Title: Danio rerio Neuropilin (nrp2a) [Q6T868]

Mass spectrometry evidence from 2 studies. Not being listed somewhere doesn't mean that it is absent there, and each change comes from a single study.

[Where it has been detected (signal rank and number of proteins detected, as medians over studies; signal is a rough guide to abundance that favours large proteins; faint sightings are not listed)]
* larval trunk; #1100 of 5700 (1 study)
* PAC2 cells; #4400 of 6400 (1 study)

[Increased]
* day 28 (late stationary phase) vs day 4 (early exponential phase), in zebrafish PAC2 embryonic cell line cultured cells: 2.2× (n=3)
* day 18 (early stationary phase) vs day 7 (mid-exponential phase), in zebrafish PAC2 embryonic cell line cultured cells: 1.8× (n=3)